**ANXA8, Annexin A8 in Bos taurus**

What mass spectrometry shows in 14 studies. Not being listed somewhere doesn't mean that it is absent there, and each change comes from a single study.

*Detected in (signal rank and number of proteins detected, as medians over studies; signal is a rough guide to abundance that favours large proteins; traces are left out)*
soft palate epithelial cells (Bos taurus with Foot-and-mouth disease virus): rank 130 of 2400 (1 study)
endometrial epithelial cells: rank 160 of 1700 (1 study)
rumen epithelium: rank 220 of 3000 (1 study)
MDBK cells: rank 280 of 3100 (1 study)
rumen wall: rank 130 of 560 (1 study)
MDBK cells (Bos taurus with Caprine alphaherpesvirus 1): rank 310 of 3100 (1 study)
blastocyst: rank 330 of 2200 (2 studies, 260 to 400)
embryo: rank 970 of 1700 (1 study)
granulosa cells: rank 1900 of 4100 (1 study)
myoblasts: rank 2300 of 4800 (1 study)

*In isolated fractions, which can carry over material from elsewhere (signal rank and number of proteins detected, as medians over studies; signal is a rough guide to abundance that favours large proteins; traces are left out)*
lens cortex, soluble fraction: rank 66 of 710 (1 study)
lens cortex, insoluble fraction: rank 120 of 1200 (1 study)
articular cartilage, culture medium: rank 120 of 470 (1 study)
uterine fluid, extracellular vesicles: rank 460 of 1600 (2 studies, 320 to 610)

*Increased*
mechanical injury vs uninjured [culture medium of knee articular cartilage explants from 1-2-week-old calves]: 1.6-fold (n=3)
injury plus cytokines vs untreated [culture medium of knee articular cartilage explants from 1-2-week-old calves]: 2.4-fold (n=3)

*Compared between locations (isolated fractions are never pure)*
outer cortex region 1 vs outer cortex region 2 [insoluble fraction of lens cortex fiber cells from bovine lenses]: 1.7-fold higher (n=4)